== Tomoregulin-1 (Tmeff1), Rattus norvegicus ==

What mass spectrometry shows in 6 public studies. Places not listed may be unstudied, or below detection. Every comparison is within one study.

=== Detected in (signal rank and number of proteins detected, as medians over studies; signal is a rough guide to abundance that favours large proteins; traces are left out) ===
- hippocampus — no. 3200 of 8000 (3 studies, 2800 to 4300)
- cortical neurons — no. 2500 of 4700 (1 study)
- spinal cord — no. 4900 of 7100 (1 study)

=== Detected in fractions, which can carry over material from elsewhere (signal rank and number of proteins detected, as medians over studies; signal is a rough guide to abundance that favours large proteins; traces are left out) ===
- cortical neurons, cell surface — no. 140 of 830 (1 study)